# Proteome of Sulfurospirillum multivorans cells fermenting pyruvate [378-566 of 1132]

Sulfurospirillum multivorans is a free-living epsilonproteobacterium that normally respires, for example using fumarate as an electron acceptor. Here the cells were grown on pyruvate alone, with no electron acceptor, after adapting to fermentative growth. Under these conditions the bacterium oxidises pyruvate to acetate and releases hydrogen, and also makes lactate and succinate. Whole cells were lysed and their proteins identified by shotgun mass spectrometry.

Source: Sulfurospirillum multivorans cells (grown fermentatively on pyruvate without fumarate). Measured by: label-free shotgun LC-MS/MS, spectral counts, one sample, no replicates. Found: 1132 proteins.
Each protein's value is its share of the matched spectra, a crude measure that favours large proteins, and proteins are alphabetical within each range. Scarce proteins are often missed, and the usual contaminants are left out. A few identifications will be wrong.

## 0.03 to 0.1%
Gene name	Protein
accD	Acetyl-coenzyme A carboxylase carboxyl transferase subunit beta
acoD	Acetaldehyde dehydrogenase
argC	N-acetyl-gamma-glutamyl-phosphate reductase
argJ	Arginine biosynthesis bifunctional protein ArgJ
aroB	3-dehydroquinate synthase
aroC	Chorismate synthase
atpC	ATP synthase epsilon chain
atpF	ATP synthase subunit b
atpF'	ATP synthase B' chain
bamD	Outer membrane protein assembly factor BamD
bioB	Biotin synthase
clpP	ATP-dependent Clp protease proteolytic subunit
cspA	Cold shock protein CspA
cysS	Cysteine--tRNA ligase
ddl	D-alanine--D-alanine ligase
fabD	Malonyl CoA-acyl carrier protein transacylase
fbp	Fructose-1,6-bisphosphatase class 1
ffh	signal-recognition-particle GTPase
flgE	Flagellar hook protein FlgE
frdC	Fumarate reductase cytochrome b subunit
frr	Ribosome-recycling factor
fur	Ferric uptake regulation protein
gatB	Aspartyl/glutamyl-tRNA(Asn/Gln) amidotransferase subunit B
glmE	Methylaspartate mutase, E chain
gpmI	2,3-bisphosphoglycerate-independent phosphoglycerate mutase
greA	Transcription elongation factor GreA
hemB	Delta-aminolevulinic acid dehydratase
hemC	Porphobilinogen deaminase
hemE	Uroporphyrinogen decarboxylase
hisC	Histidinol-phosphate aminotransferase
hisG	ATP phosphoribosyltransferase
hisS	Histidine--tRNA ligase
hyfK	Hydrogenase 4 maturation protease
hypD	NiFe hydrogenase metallocenter assembly protein HypD
iscS	cysteine desulfurase
kdsA	2-dehydro-3-deoxyphosphooctonate aldolase
kdsB	3-deoxy-manno-octulosonate cytidylyltransferase
leuC2	3-isopropylmalate dehydratase large subunit
lysA	Diaminopimelate decarboxylase
map	Methionine aminopeptidase
mnmG	tRNA uridine 5-carboxymethylaminomethyl modification enzyme MnmG
motB	Flagellar motor rotation protein MotB
mqnC	Cyclic dehypoxanthine futalosine synthase
murG	UDP-N-acetylglucosamine--N-acetylmuramyl-(pentapeptide) pyrophosphoryl-undecaprenol N-acetylglucosamine transferase
nadA	Quinolinate synthase
ndk	Nucleoside diphosphate kinase
nikR	Putative nickel-responsive regulator
nrdB	Ribonucleoside-diphosphate reductase subunit beta
nrfA	nitrite reductase (cytochrome
nusA	Transcription termination/antitermination protein NusA
nusG	Transcription termination/antitermination protein NusG
panB	3-methyl-2-oxobutanoate hydroxymethyltransferase
parA	Chromosome-partitioning protein ParA
pdxJ	Pyridoxine 5'-phosphate synthase
pheA	Bifunctional chorismate mutase/prephenate dehydratase
polA	DNA polymerase I
ppiA	Peptidyl-prolyl cis-trans isomerase
prfA	Peptide chain release factor 1
prfB	Peptide chain release factor 2
proA	Gamma-glutamyl phosphate reductase
psrA	Polysulfide reductase, subunit A
purT	Formate-dependent phosphoribosylglycinamide formyltransferase
purU	Formyltetrahydrofolate deformylase
pyrH	Uridylate kinase
pyrR	Uracil phosphoribosyltransferase
recA	Protein RecA
recN	DNA repair protein RecN
rfbC	dTDP-4-dehydrorhamnose 3,5-epimerase
rfbH	Lipopolysaccharide biosynthesis protein RfbH
rhlE2	ATP-dependent RNA helicase RhlE
rhlE3	DEAD-box ATP-dependent RNA helicase RhpA
ribH2	6,7-dimethyl-8-ribityllumazine synthase
rnr	Ribonuclease R
rplD	Large ribosomal subunit protein uL4
rplN	Large ribosomal subunit protein uL14
rplP	Large ribosomal subunit protein uL16
rplR	Large ribosomal subunit protein uL18
rpsE	Small ribosomal subunit protein uS5
rpsF	Small ribosomal subunit protein bS6
rpsJ	Small ribosomal subunit protein uS10
rpsO	Small ribosomal subunit protein uS15
rpsR	Small ribosomal subunit protein bS18
selA	L-seryl-tRNA(Sec) selenium transferase
slyD	Peptidyl-prolyl cis-trans isomerase
SMUL_0119	RNA pseudouridylate synthase
SMUL_0144	Glutathionylspermidine synthetase
SMUL_0176	Aldo-keto reductase
SMUL_0194	AAA family ATPASE
SMUL_0228	Periplasmic protein
SMUL_0243	DUF748 domain-containing protein
SMUL_0273	Molybdopterin oxidoreductase, chain B
SMUL_0309	prephenate dehydrogenase
SMUL_0352	Oxygen-independent coproporphyrinogen III oxidase
SMUL_0398	LPP20 lipoprotein
SMUL_0525	diguanylate cyclase
SMUL_0561	Outer membrane lipoprotein
SMUL_0566	Highly acidic protein
SMUL_0642	Amino acid ABC transporter, ATP-binding protein LivG-like
SMUL_0643	Amino acid ABC transporter, ATP-binding protein LivF-like
SMUL_0644	NrfI-like protein
SMUL_0737	Periplasmic protein
SMUL_0752	DUF1882 domain-containing protein
SMUL_0826	RND efflux system, outer membrane lipoprotein CmeC
SMUL_0847	Cell division transporter, ATP-binding protein FtsE
SMUL_0860	Lipoprotein
SMUL_0864	diguanylate cyclase
SMUL_0902	Rhodanese domain-containing protein
SMUL_0930	Type I restriction-modification system, restriction subunit R
SMUL_1017	Heavy metal efflux system accessory protein
SMUL_1041	Uncharacterized protein
SMUL_1098	Single-stranded DNA-binding protein
SMUL_1126	SYLF family lipoprotein
SMUL_1141	CRISPR-associated protein
SMUL_1161	DUF2335 domain-containing protein
SMUL_1250	GGDEF/EAL domain-containing signaling protein
SMUL_1252	Outer membrane protein
SMUL_1271	Outer membrane protein
SMUL_1335	HdrB-like C-terminal domain-containing protein
SMUL_1355	ABC transporter, ATP-binding protein
SMUL_1361	RND efflux system, outer membrane lipoprotein, CmeC
SMUL_1464	DUF1847 domain-containing protein
SMUL_1494	Uncharacterized protein
SMUL_1627	Uncharacterized protein
SMUL_1640	FAD-dependent oxidoreductase
SMUL_1647	NADPH-dependent glutamate synthase subunit beta-like oxidoreductase
SMUL_1686	Phosphohistidine phosphatase
SMUL_1711	RND family multidrug efflux pump
SMUL_1796	Bacteriophage Mx8 p63 C-terminal domain-containing protein
SMUL_1903	DsbA family protein
SMUL_1923	Peroxiredoxin-like protein
SMUL_1950	diguanylate cyclase
SMUL_2012	Periplasmic protein
SMUL_2016	Uncharacterized protein
SMUL_2050	Methyl-accepting chemotaxis protein
SMUL_2075	Polar amino acid-binding periplasmic protein
SMUL_2082	rRNA ribonuclease
SMUL_2092	Alpha-ribazole-5'-phosphate phosphatase
SMUL_2093	Glycosyltransferase
SMUL_2129	Methionine synthase
SMUL_2210	SapC-like S-layer protein
SMUL_2220	N-carbamoylputrescine amidase
SMUL_2227	Metalloprotease
SMUL_2236	N-terminal methylation protein
SMUL_2252	Bactofilin domain-containing protein
SMUL_2292	RNA pseudouridylate synthase
SMUL_2303	Peptidoglycan glycosyltransferase
SMUL_2369	Diguanylate cyclase
SMUL_2380	Probable ATP-binding protein YbiT
SMUL_2404	Response regulator receiver
SMUL_2460	Chemotaxis regulator CheY
SMUL_2472	UDP-N-acetylglucosamine 4-epimerase
SMUL_2517	ABC transporter substrate-binding protein
SMUL_2531	UDP-N-acetylmuramoylalanine--D-glutamate ligase
SMUL_2545	Capsule polysaccharide biosynthesis protein
SMUL_2550	Thoeris protein ThsA Macro domain-containing protein
SMUL_2552	ADP-ribose 1''-phosphate phophatase-like protein
SMUL_2561	KilA-N DNA-binding domain-containing protein
SMUL_2577	2-oxoglutarate carboxylase
SMUL_2578	Invasion antigen CiaB
SMUL_2588	Methyl-accepting chemotaxis protein
SMUL_2614	PhoH family protein
SMUL_2620	Multidrug efflux pump, lipoprotein EefB
SMUL_2632	DUF4197 domain-containing protein
SMUL_2650	Membrane protein
SMUL_2656	Two-component response regulator
SMUL_2660	DUF507 domain-containing protein
SMUL_2664	ATP phosphoribosyltransferase regulatory subunit
SMUL_2671	Protease
SMUL_2677	50S ribosomal protein L17
SMUL_2727	Diguanylate cyclase
SMUL_2811	2-hydroxyglutaryl-CoA dehydratase
SMUL_2820	histidine kinase
SMUL_2821	Response regulator
SMUL_2844	Methyl-accepting chemotaxis protein
SMUL_2867	Molybdenum transport ATP-binding protein ModC
SMUL_2869	Molybdenum-binding regulatory protein
SMUL_2909	Selenocysteine-specific translation elongation factor
SMUL_3160	Rotamase_2 superfamily protein
SMUL_3180	Long-chain-fatty-acid--CoA ligase
SMUL_3185	Glycosyltransferase / methyltransferase
SMUL_3193	6-hydroxymethylpterin diphosphokinase MptE-like domain-containing protein
SMUL_3261	Uncharacterized protein
SMUL_3262	Cytochrome C
SMUL_3277	Transcriptional regulator
sucD	Succinate--CoA ligase
thiM	Hydroxyethylthiazole kinase
trpB1	Tryptophan synthase beta chain
trpB2	Tryptophan synthase beta chain
ychF	Ribosome-binding ATPase YchF